## Protein misato homolog 1 (A0A0D9S558) in Chlorocebus sabaeus

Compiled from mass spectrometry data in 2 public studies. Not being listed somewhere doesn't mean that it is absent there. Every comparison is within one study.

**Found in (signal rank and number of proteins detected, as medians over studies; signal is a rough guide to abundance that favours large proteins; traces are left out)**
- COS-7 cells; no. 3700 of 7900 (1 study)
- Vero E6 cells; no. 3700 of 6100 (1 study)
- Vero E6 cells (Chlorocebus sabaeus with Severe acute respiratory syndrome coronavirus 2); no. 3700 of 6100 (1 study)